Bos taurus BORCS5, BLOC-1-related complex subunit 5

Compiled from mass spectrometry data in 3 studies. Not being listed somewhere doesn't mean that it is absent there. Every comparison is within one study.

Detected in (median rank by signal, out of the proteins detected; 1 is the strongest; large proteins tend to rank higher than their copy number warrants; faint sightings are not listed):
soft palate epithelial cells (Bos taurus with Foot-and-mouth disease virus)	rank 1300 of 2400 (1 study)
testis	rank 2800 of 4400 (1 study)

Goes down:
high plane of nutrition vs moderate plane of nutrition — anterior pituitary gland of 21-week-old Angus heifer calves — 1.5x (n=12)